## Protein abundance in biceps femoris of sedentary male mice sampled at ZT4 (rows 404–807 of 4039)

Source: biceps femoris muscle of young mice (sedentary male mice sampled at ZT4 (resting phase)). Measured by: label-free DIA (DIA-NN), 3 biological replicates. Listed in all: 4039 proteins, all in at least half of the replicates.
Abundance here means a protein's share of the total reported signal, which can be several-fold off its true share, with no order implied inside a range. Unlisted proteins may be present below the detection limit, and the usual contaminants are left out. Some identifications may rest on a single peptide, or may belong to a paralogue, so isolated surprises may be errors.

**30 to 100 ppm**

| gene | protein name |
| --- | --- |
| Abcf2 | ATP-binding cassette sub-family F member 2 |
| Abhd11 | sn-1-specific diacylglycerol lipase ABHD11 |
| Acot13 | Acyl-coenzyme A thioesterase 13 |
| Acot2 | Acyl-coenzyme A thioesterase 2, mitochondrial |
| Acp1 | Low molecular weight phosphotyrosine protein phosphatase |
| Acsl6 | Long-chain-fatty-acid--CoA ligase 6 |
| Actc1 | ACTC protein |
| Actr1b | Beta-centractin |
| Actr3 | Actin-related protein 3 |
| Acy1 | Aminoacylase-1 |
| Acyp2 | Acylphosphatase-2 |
| Adh1 | Alcohol dehydrogenase 1 |
| Adprh | ADP-ribosylhydrolase ARH1 |
| Aifm1 | Apoptosis-inducing factor 1, mitochondrial |
| Aimp2 | Aminoacyl tRNA synthase complex-interacting multifunctional protein 2 |
| Ak5 | Adenylate kinase isoenzyme 5 |
| Aldh1a1 | Aldehyde dehydrogenase 1A1 |
| Aldh2 | Aldehyde dehydrogenase, mitochondrial |
| Aldh4a1 | Delta-1-pyrroline-5-carboxylate dehydrogenase, mitochondrial |
| Aldh6a1 | Methylmalonate-semialdehyde/malonate-semialdehyde dehydrogenase [acylating], mitochondrial |
| Ambp | Protein AMBP |
| Ank1 | Ankyrin-1 |
| Ank2 | Ankyrin-2 |
| Ank3 | Ankyrin 3, epithelial |
| Ankrd2 | Ankyrin repeat domain-containing protein 2 |
| Anxa1 | Annexin A1 |
| Anxa7 | Annexin A7 |
| Apoa2 | Apolipoprotein A-II |
| Apoa4 | Apolipoprotein A-IV |
| Appl1 | DCC-interacting protein 13-alpha |
| Arf5 | ADP-ribosylation factor 5 |
| Armt1 | Damage-control phosphatase ARMT1 |
| Arpc2 | Actin-related protein 2/3 complex subunit 2 |
| Art1 | GPI-linked NAD(P)(+)--arginine ADP-ribosyltransferase 1 |
| Art3 | Ecto-ADP-ribosyltransferase 3 |
| Asl | Argininosuccinate lyase |
| Atp1b1 | Sodium/potassium-transporting ATPase subunit beta-1 |
| Atp1b2 | Sodium/potassium-transporting ATPase subunit beta-2 |
| Auh | Methylglutaconyl-CoA hydratase, mitochondrial |
| Aup1 | Lipid droplet-regulating VLDL assembly factor AUP1 |
| Banf1 | Barrier-to-autointegration factor |
| Bax | Apoptosis regulator BAX |
| Bcat2 | Branched-chain-amino-acid aminotransferase, mitochondrial |
| Bgn | Biglycan |
| Bms1 | BMS1 homolog, ribosome assembly protein (Yeast) |
| Bola1 | BolA-like protein 1 |
| Bpgm | Bisphosphoglycerate mutase |
| Bsg | Basigin |
| Cacna1s | Voltage-dependent L-type calcium channel subunit alpha-1S |
| Cacnb3 | Voltage-dependent L-type calcium channel subunit beta-3 |
| Camk2b | calcium/calmodulin-dependent protein kinase |
| Camk2d | calcium/calmodulin-dependent protein kinase |
| Camk2g | calcium/calmodulin-dependent protein kinase |
| Cand1 | Cullin-associated NEDD8-dissociated protein 1 |
| Cand2 | Cullin-associated NEDD8-dissociated protein 2 |
| Capns1 | Calpain small subunit 1 |
| Capza1 | F-actin-capping protein subunit alpha |
| Casq2 | Calsequestrin-2 |
| Cast | Calpastatin |
| Cav1 | Caveolin-1 |
| Cavin4 | Caveolae-associated protein 4 |
| Cct2 | T-complex protein 1 subunit beta |
| Cct3 | T-complex protein 1 subunit gamma |
| Cct4 | T-complex protein 1 subunit delta |
| Cct5 | T-complex protein 1 subunit epsilon |
| Cct6a | T-complex protein 1 subunit zeta |
| Cd36 | Platelet glycoprotein 4 |
| Cdh13 | Cadherin-13 |
| Ces1d | Carboxylesterase 1D |
| Cfl1 | Cofilin-1 |
| Ckb | Creatine kinase B-type |
| Clip1 | CAP-GLY domain containing linker protein 1 |
| Cltc | Clathrin heavy chain 1 |
| Cluh | Clustered mitochondria protein homolog |
| Cmbl | Carboxymethylenebutenolidase homolog |
| Coa7 | Cytochrome c oxidase assembly factor 7 |
| Cobl | Protein cordon-bleu |
| Col15a1 | Collagen alpha-1(XV) chain |
| Col6a6 | Collagen alpha-6(VI) chain |
| Comt | Catechol O-methyltransferase |
| Copg1 | Coatomer subunit gamma-1 |
| Coq8a | Atypical kinase COQ8A, mitochondrial |
| Cpsf6 | Cleavage and polyadenylation specificity factor subunit 6 |
| Cpt2 | Carnitine O-palmitoyltransferase 2, mitochondrial |
| Cryz | Quinone oxidoreductase |
| Ctsd | Cathepsin D |
| Cyb5r1 | NADH-cytochrome b5 reductase 1 |
| Cyb5r3 | NADH-cytochrome b5 reductase 3 |
| Ddb1 | DNA damage-binding protein 1 |
| Denr | Density-regulated protein |
| Dhrs7c | Dehydrogenase/reductase SDR family member 7C |
| Dmd | Dystrophin |
| Dnaja2 | DnaJ homolog subfamily A member 2 |
| Dnm1l | Dynamin-1-like protein |
| Dolpp1 | Dolichyldiphosphatase 1 |
| Dpt | Dermatopontin |
| Dstn | Destrin |
| Dusp13a | Dual specificity protein phosphatase 13A |
| Dusp29 | Dual specificity phosphatase 29 |
| Dusp3 | Dual specificity protein phosphatase 3 |
| Dysf | Dysferlin |
| Ech1 | Delta(3,5)-Delta(2,4)-dienoyl-CoA isomerase, mitochondrial |
| Echs1 | Enoyl-CoA hydratase, mitochondrial |
| Eef1a1 | Elongation factor 1-alpha 1 |
| Eef1d | Elongation factor 1-delta |
| Ehd1 | EH domain-containing protein 1 |
| Eif3d | Eukaryotic translation initiation factor 3 subunit D |
| Eif3g | Eukaryotic translation initiation factor 3 subunit G |
| Eif3h | Eukaryotic translation initiation factor 3 subunit H |
| Eif3i | Eukaryotic translation initiation factor 3 subunit I |
| Eif4a2 | Eukaryotic initiation factor 4A-II |
| Elob | Elongin-B |
| Eml1 | Echinoderm microtubule associated protein like 1 |
| Eprs1 | Bifunctional glutamate/proline--tRNA ligase |
| Esd | S-formylglutathione hydrolase |
| Etfdh | Electron transfer flavoprotein-ubiquinone oxidoreductase, mitochondrial |
| Exoc7 | Exocyst complex component 7 |
| F13a1 | Coagulation factor XIII A chain |
| Farsb | Phenylalanine--tRNA ligase beta subunit |
| Fasn | Fatty acid synthase |
| Fhl3 | Four and a half LIM domains protein 3 |
| Fhod1 | FH1/FH2 domain-containing protein 1 |
| Fis1 | Mitochondrial fission 1 protein |
| Fitm1 | Fat storage-inducing transmembrane protein 1 |
| Fth1 | Ferritin heavy chain |
| Fxr1 | RNA-binding protein FXR1 |
| Gars1 | Glycine--tRNA ligase |
| Gbe1 | 1,4-alpha-glucan-branching enzyme |
| Gbp7 | Guanylate-binding protein 7 |
| Gc | Vitamin D-binding protein |
| Gdi2 | Rab GDP dissociation inhibitor |
| Get3 | ATPase GET3 |
| Glod4 | Glyoxalase domain-containing protein 4 |
| Glrx | Glutaredoxin-1 |
| Glrx3 | Glutaredoxin-3 |
| Glud1 | Glutamate dehydrogenase 1, mitochondrial |
| Gm49804 | Small ribosomal subunit protein eS10 |
| Gmpr | GMP reductase 1 |
| Gnai2 | Guanine nucleotide-binding protein G(i) subunit alpha-2 |
| Gnaq | Guanine nucleotide-binding protein G(q) subunit alpha |
| Gnas | Guanine nucleotide-binding protein G(s) subunit alpha isoforms XLas |
| Gpc1 | Glypican-1 |
| Gpt | Alanine aminotransferase 1 |
| Gpx3 | Glutathione peroxidase 3 |
| Gpx4 | Glutathione peroxidase |
| Grhpr | Glyoxylate reductase/hydroxypyruvate reductase |
| Grpel1 | GrpE protein homolog 1, mitochondrial |
| Grwd1 | Glutamate-rich WD repeat-containing protein 1 |
| Gsk3b | Glycogen synthase kinase-3 beta |
| Gsn | Gelsolin |
| Gsto1 | Glutathione S-transferase omega-1 |
| H2az1/H2az2 | Histone H2A.Z |
| H6pd | GDH/6PGL endoplasmic bifunctional protein |
| Hacd1 | Very-long-chain (3R)-3-hydroxyacyl-CoA dehydratase |
| Hibadh | 3-hydroxyisobutyrate dehydrogenase, mitochondrial |
| Hibch | 3-hydroxyisobutyryl-CoA hydrolase, mitochondrial |
| Hmgb1 | High mobility group protein B1 |
| Hmgcl | Hydroxymethylglutaryl-CoA lyase, mitochondrial |
| Hnrnpa2b1 | Heterogeneous nuclear ribonucleoproteins A2/B1 |
| Hnrnpa3 | Heterogeneous nuclear ribonucleoprotein A3 |
| Hnrnpk | Heterogeneous nuclear ribonucleoprotein K |
| Hpx | Hemopexin |
| Hrg | Histidine-rich glycoprotein |
| Hsd17b10 | 3-hydroxyacyl-CoA dehydrogenase type-2 |
| Hspa4 | Heat shock 70 kDa protein 4 |
| Hspb2 | Heat shock protein beta-2 |
| Hspb7 | Heat shock protein beta-7 |
| Hspb8 | Heat shock protein beta-8 |
| Idh1 | Isocitrate dehydrogenase [NADP] cytoplasmic |
| Ipo5 | Importin-5 |
| Ipo7 | Importin-7 |
| Jph1 | Junctophilin-1 |
| Jsrp1 | Junctional sarcoplasmic reticulum protein 1 |
| Kgd4 | Alpha-ketoglutarate dehydrogenase component 4 |
| Klhl40 | Kelch-like protein 40 |
| Kng1 | Kininogen-1 |
| Kpna3 | Importin subunit alpha-4 |
| Kpnb1 | Importin subunit beta-1 |
| Lama2 | Laminin subunit alpha-2 |
| Lamb1 | Laminin subunit beta-1 |
| Lamc1 | Laminin subunit gamma-1 |
| Lancl1 | Glutathione S-transferase LANCL1 |
| Lcmt1 | Leucine carboxyl methyltransferase 1 |
| Letm1 | Mitochondrial proton/calcium exchanger protein |
| Lman1 | Protein ERGIC-53 |
| Lmna | Prelamin-A/C |
| Lmnb1 | Lamin-B1 |
| Lonp1 | Lon protease homolog, mitochondrial |
| Lpl | Lipoprotein lipase |
| Lrpprc | Leucine-rich PPR motif-containing protein, mitochondrial |
| Lta4h | Leukotriene A-4 hydrolase |
| Ltf | Lactotransferrin |
| Lypla1 | Acyl-protein thioesterase 1 |
| Magt1 | Dolichyl-diphosphooligosaccharide--protein glycosyltransferase subunit MAGT1 |
| Man2a2 | Alpha-mannosidase 2x |
| Map2k6 | Dual specificity mitogen-activated protein kinase kinase 6 |
| Map4 | Microtubule-associated protein |
| Mapk12 | Mitogen-activated protein kinase 12 |
| Mapt | Microtubule-associated protein tau |
| Mbnl1 | Muscleblind like splicing regulator 1 |
| Mcpt4 | Mast cell protease 4 |
| Mcts1 | Malignant T-cell-amplified sequence 1 |
| Mcts2 | Malignant T-cell-amplified sequence 2 |
| Mdp1 | Magnesium-dependent phosphatase 1 |
| Me1 | NADP-dependent malic enzyme |
| Metap1 | Methionine aminopeptidase 1 |
| Mettl21c | Protein-lysine methyltransferase METTL21C |
| Mlf1 | Myeloid leukemia factor 1 |
| Mpi | Mannose-6-phosphate isomerase |
| Mpz | Myelin protein P0 |
| Msn | Moesin |
| mt-Co3 | Cytochrome c oxidase subunit 3 |
| Mt-Cyb | Cytochrome b |
| Mtap | S-methyl-5'-thioadenosine phosphorylase |
| Mtnd5 | NADH-ubiquinone oxidoreductase chain 5 |
| Myl2 | Myosin regulatory light chain 2, ventricular/cardiac muscle isoform |
| Myl6b | Myosin light chain 6B |
| Myo18a | Unconventional myosin-XVIIIa |
| Nampt | Nicotinamide phosphoribosyltransferase |
| Napa | Alpha-soluble NSF attachment protein |
| Naxe | NAD(P)H-hydrate epimerase |
| Nck1 | SH2/SH3 adapter protein Nck1 |
| Ncl | Nucleolin |
| ND4 | NADH-ubiquinone oxidoreductase chain 4 |
| Ndufa11 | NADH dehydrogenase [ubiquinone] 1 alpha subcomplex subunit 11 |
| Ndufa5 | NADH dehydrogenase [ubiquinone] 1 alpha subcomplex subunit 5 |
| Ndufa7 | NADH dehydrogenase [ubiquinone] 1 alpha subcomplex subunit 7 |
| Ndufb10 | NADH dehydrogenase [ubiquinone] 1 beta subcomplex subunit 10 |
| Ndufb2 | NADH dehydrogenase [ubiquinone] 1 beta subcomplex subunit 2, mitochondrial |
| Ndufb3 | NADH dehydrogenase [ubiquinone] 1 beta subcomplex subunit 3 |
| Ndufb5 | NADH dehydrogenase [ubiquinone] 1 beta subcomplex subunit 5, mitochondrial |
| Ndufb8 | NADH dehydrogenase [ubiquinone] 1 beta subcomplex subunit 8, mitochondrial |
| Ndufb9 | NADH dehydrogenase [ubiquinone] 1 beta subcomplex subunit 9 |
| Ndufc2 | NADH dehydrogenase [ubiquinone] 1 subunit C2 |
| Ndufs4 | NADH dehydrogenase [ubiquinone] iron-sulfur protein 4, mitochondrial |
| Ndufs5 | NADH dehydrogenase [ubiquinone] iron-sulfur protein 5 |
| Ndufs7 | NADH dehydrogenase [ubiquinone] iron-sulfur protein 7, mitochondrial |
| Ndufs8 | NADH dehydrogenase [ubiquinone] iron-sulfur protein 8, mitochondrial |
| Ndufv3 | NADH dehydrogenase [ubiquinone] flavoprotein 3, mitochondrial |
| Nedd8 | Ubiquitin-like protein NEDD8 |
| Nfs1 | Cysteine desulfurase |
| Nid1 | Nidogen-1 |
| Npepps | Puromycin-sensitive aminopeptidase |
| Nptn | Neuroplastin |
| Nqo1 | NAD(P)H dehydrogenase [quinone] 1 |
| Nsf | Vesicle-fusing ATPase |
| Numa1 | Nuclear mitotic apparatus protein 1 |
| Nutf2 | Nuclear transport factor 2 |
| Oat | Ornithine aminotransferase, mitochondrial |
| Ola1 | Obg-like ATPase 1 |
| Otub1 | Ubiquitin thioesterase OTUB1 |
| Oxct1 | Succinyl-CoA:3-ketoacid coenzyme A transferase 1, mitochondrial |
| Oxsr1 | Serine/threonine-protein kinase OSR1 |
| Padi2 | Protein-arginine deiminase type-2 |
| Parvb | Beta-parvin |
| Pbxip1 | Pre-B-cell leukemia transcription factor-interacting protein 1 |
| Pcbp1 | Poly(rC)-binding protein 1 |
| Pcbp2 | Poly(rC)-binding protein 2 |
| Pcca | Propionyl-CoA carboxylase alpha chain, mitochondrial |
| Pcmt1 | Protein-L-isoaspartate O-methyltransferase |
| Pdhx | Pyruvate dehydrogenase protein X component, mitochondrial |
| Pdia3 | Protein disulfide-isomerase A3 |
| Pdk2 | [Pyruvate dehydrogenase (acetyl-transferring)] kinase isozyme 2, mitochondrial |
| Pdpr | Pyruvate dehydrogenase phosphatase regulatory subunit, mitochondrial |
| Pfn2 | Profilin-2 |
| Pgp | Glycerol-3-phosphate phosphatase |
| Phpt1 | 14 kDa phosphohistidine phosphatase |
| Pitpna | Phosphatidylinositol transfer protein alpha isoform |
| Pnpla7 | Patatin-like phospholipase domain-containing protein 7 |
| Ppp1r3a | Protein phosphatase 1 regulatory subunit 3A |
| Ppp3ca | Protein phosphatase 3 catalytic subunit alpha |
| Prep | Prolyl endopeptidase |
| Prkaca | cAMP-dependent protein kinase catalytic subunit alpha |
| Prkacb | cAMP-dependent protein kinase catalytic subunit beta |
| Prkar1a | cAMP-dependent protein kinase type I-alpha regulatory subunit |
| Prkar2a | cAMP-dependent protein kinase type II-alpha regulatory subunit |
| Prkca | Protein kinase C |
| Prps1 | Ribose-phosphate pyrophosphokinase 1 |
| Prps2 | Ribose-phosphate pyrophosphokinase 2 |
| Prune1 | Exopolyphosphatase PRUNE1 |
| Prxl2b | Prostamide/prostaglandin F synthase |
| Psmb1 | Proteasome subunit beta type-1 |
| Psmc1 | 26S proteasome regulatory subunit 4 |
| Psmc4 | 26S proteasome regulatory subunit 6B |
| Psmc5 | 26S proteasome regulatory subunit 8 |
| Psmc6 | 26S proteasome regulatory subunit 10B |
| Psmd1 | 26S proteasome non-ATPase regulatory subunit 1 |
| Psmd11 | 26S proteasome non-ATPase regulatory subunit 11 |
| Psmd2 | 26S proteasome non-ATPase regulatory subunit 2 |
| Psmd3 | 26S proteasome non-ATPase regulatory subunit 3 |
| Psmd4 | 26S proteasome non-ATPase regulatory subunit 4 |
| Psmd6 | 26S proteasome non-ATPase regulatory subunit 6 |
| Psmd7 | 26S proteasome non-ATPase regulatory subunit 7 |
| Psmd8 | 26S proteasome non-ATPase regulatory subunit 8 |
| Pygb | Glycogen phosphorylase, brain form |
| Q9CY06 | Globin domain-containing protein |
| Qdpr | Dihydropteridine reductase |
| Qrsl1 | Glutamyl-tRNA(Gln) amidotransferase subunit A, mitochondrial |
| Rab11b | Ras-related protein Rab-11B |
| Rab1b | Ras-related protein Rab-1B |
| Rack1 | Small ribosomal subunit protein RACK1 |
| Ran | GTP-binding nuclear protein Ran |
| Rap1b | Ras-related protein Rap-1b |
| Rars1 | Arginine--tRNA ligase, cytoplasmic |
| Rdx | Radixin |
| Reep5 | Receptor expression-enhancing protein |
| Rhoa | Transforming protein RhoA |
| Rnh1 | Ribonuclease inhibitor |
| Rpl11 | Large ribosomal subunit protein uL5 |
| Rpl12 | Large ribosomal subunit protein uL11 |
| Rpl17 | Large ribosomal subunit protein uL22 |
| Rpl18 | Large ribosomal subunit protein eL18 |
| Rpl27a | Large ribosomal subunit protein uL15 |
| Rpl38 | Large ribosomal subunit protein eL38 |
| Rpl5 | Large ribosomal subunit protein uL18 |
| Rpl6 | Large ribosomal subunit protein eL6 |
| Rpl7 | Large ribosomal subunit protein uL30 |
| Rplp0 | Large ribosomal subunit protein uL10 |
| Rplp1 | Large ribosomal subunit protein P1 |
| Rplp2 | Large ribosomal subunit protein P2 |
| Rpn2 | Dolichyl-diphosphooligosaccharide--protein glycosyltransferase subunit 2 |
| Rps10 | Small ribosomal subunit protein eS10 |
| Rps12 | Small ribosomal subunit protein eS12 |
| Rps13 | Small ribosomal subunit protein uS15 |
| Rps16 | Small ribosomal subunit protein uS9 |
| Rps20 | Small ribosomal subunit protein uS10 |
| Rps21 | Small ribosomal subunit protein eS21 |
| Rps25 | Small ribosomal subunit protein eS25 |
| Rps27a | Ubiquitin-ribosomal protein eS31 fusion protein |
| Rps28 | Small ribosomal subunit protein eS28 |
| Rps3 | Small ribosomal subunit protein uS3 |
| Rps3a | Small ribosomal subunit protein eS1 |
| Rps4x | Small ribosomal subunit protein eS4 |
| Rps7 | Small ribosomal subunit protein eS7 |
| Rps9 | Small ribosomal subunit protein uS4 |
| Rpsa | Small ribosomal subunit protein uS2 |
| S100a6 | Protein S100-A6 |
| Samm50 | Sorting and assembly machinery component 50 homolog |
| Scrn2 | Secernin-2 |
| Scrn3 | Secernin-3 |
| Sdhc | Succinate dehydrogenase cytochrome b560 subunit, mitochondrial |
| Sec61a2 | Protein transport protein Sec61 subunit alpha isoform 2 |
| Selenbp1 | Methanethiol oxidase |
| Selenot | Thioredoxin reductase-like selenoprotein T |
| Serpina1a | Alpha-1-antitrypsin 1-1 |
| Serpina1b | Serpina1a protein |
| Serpinc1 | Antithrombin-III |
| Serpinf2 | Alpha-2-antiplasmin |
| Serpinh1 | Serpin H1 |
| Sfn | 14-3-3 protein sigma |
| Sgcg | Gamma-sarcoglycan |
| Slc16a3 | Monocarboxylate transporter 4 |
| Slc25a11 | Mitochondrial 2-oxoglutarate/malate carrier protein |
| Slmap | Sarcolemmal membrane-associated protein |
| Smpx | Small muscular protein |
| Sms | Spermine synthase |
| Smtnl2 | Smoothelin-like protein 2 |
| Snta1 | Alpha-1-syntrophin |
| Speg | Striated muscle-specific serine/threonine-protein kinase |
| Spr | Sepiapterin reductase |
| Sptb | Spectrin beta chain |
| Sqor | Sulfide:quinone oxidoreductase, mitochondrial |
| Sqstm1 | Sequestosome-1 |
| Srsf1 | Serine/arginine-rich splicing factor 1 |
| Srsf10 | Serine/arginine-rich splicing factor 10 |
| Sspn | Sarcospan |
| Stac3 | SH3 and cysteine-rich domain-containing protein 3 |
| Stim1 | Stromal interaction molecule 1 |
| Stip1 | Stress-induced-phosphoprotein 1 |
| Synpo | Synaptopodin |
| Synpo2l | Synaptopodin 2-like protein |
| Taco1 | Translational activator of cytochrome c oxidase 1 |
| Tars1 | Threonine--tRNA ligase 1, cytoplasmic |
| Tbcb | Tubulin-folding cofactor B |
| Tcp1 | T-complex protein 1 subunit alpha |
| Thnsl2 | Threonine synthase-like 2 |
| Tln1 | Talin-1 |
| Tln2 | Talin 2 |
| Tmed10 | Transmembrane emp24 domain-containing protein 10 |
| Tmem109 | Voltage-gated monoatomic cation channel TMEM109 |
| Tmem11 | Transmembrane protein 11, mitochondrial |
| Tmem43 | Transmembrane protein 43 |
| Tmsb4x | Thymosin beta-4 |
| Tom1 | Target of Myb1 membrane trafficking protein |
| Tpp2 | Tripeptidyl-peptidase 2 |
| Tppp3 | Tubulin polymerization-promoting protein family member 3 |
| Trabd | TraB domain-containing protein |
| Tubb3 | Tubulin beta-3 chain |
| Tubb5 | Tubulin beta-5 chain |
| Txn | Thioredoxin |
| Txnrd1 | Thioredoxin reductase 1, cytoplasmic |
| Ube2m | NEDD8-conjugating enzyme Ubc12 |
| Ube2v2 | Ubiquitin-conjugating enzyme E2 variant 2 |
| Ubr4 | E3 ubiquitin-protein ligase UBR4 |
| Unc45b | Protein unc-45 homolog B |
| Usp14 | Ubiquitin carboxyl-terminal hydrolase 14 |
| Vapa | Vesicle-associated membrane protein-associated protein A |
| Vcl | Vinculin |
| Vwa5a | von Willebrand factor A domain-containing protein 5A |
| Wars1 | Tryptophan--tRNA ligase, cytoplasmic |
| Wfs1 | Wolframin |
| Xirp1 |  |
| Ybx3 | Y-box-binding protein 3 |
| Ywhaz | 14-3-3 protein zeta/delta |